**ZEAMMB73_Zm00001d016358 (Putative elongation factor 1-gamma 2) in Zea mays**

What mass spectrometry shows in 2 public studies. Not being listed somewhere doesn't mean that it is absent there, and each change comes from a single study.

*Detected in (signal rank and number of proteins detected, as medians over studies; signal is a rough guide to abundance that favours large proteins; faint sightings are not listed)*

- embryo — rank 870 of 1700 (1 study)
- callus — rank 930 of 1400 (1 study)
- leaf — rank 1100 of 1700 (1 study)